# TRMT10A (tRNA (guanine(9)-N(1))-methyltransferase), Sus scrofa

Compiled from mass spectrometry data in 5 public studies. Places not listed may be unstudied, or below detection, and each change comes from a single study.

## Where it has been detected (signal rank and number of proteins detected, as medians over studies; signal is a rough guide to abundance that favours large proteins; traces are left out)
* pituitary gland [rank 2700 of 6400 (1 study)]
* pancreatic ductal organoids [rank 3200 of 8300 (1 study)]
* liver [rank 3800 of 5600 (1 study)]
* anterior pituitary cells [rank 4200 of 6400 (1 study)]
* pancreas [rank 4400 of 6900 (1 study)]